## hssS – Heme sensor protein HssS, Staphylococcus aureus

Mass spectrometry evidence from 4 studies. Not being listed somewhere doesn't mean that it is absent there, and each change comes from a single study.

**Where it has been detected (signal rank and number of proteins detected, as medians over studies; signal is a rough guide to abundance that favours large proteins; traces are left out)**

* cultured cells  #970 of 1800 (1 study)

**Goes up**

* crizotinib (0.5x MIC, 2 h) vs untreated — S. aureus Newman cultured in TSB — 1.6-fold (n=3)
* growth on bovine serum vs growth on BHI — Staphylococcus aureus JE2 (MRSA) cultures grown on agar — 2.9-fold (n=5)
* growth in milk vs growth on BHI — Staphylococcus aureus JE2 (MRSA) cultures grown on agar — 2.5-fold (n=5)

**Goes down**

* stationary phase vs exponential phase — Staphylococcus aureus NCTC8325 cultures in Mueller-Hinton broth — 7.3-fold (n=4)
* monensin-resistant mutant 4 vs susceptible parent strain — Staphylococcus aureus USA300 JE2 strains grown in Mueller-Hinton broth — 1.3-fold (n=2)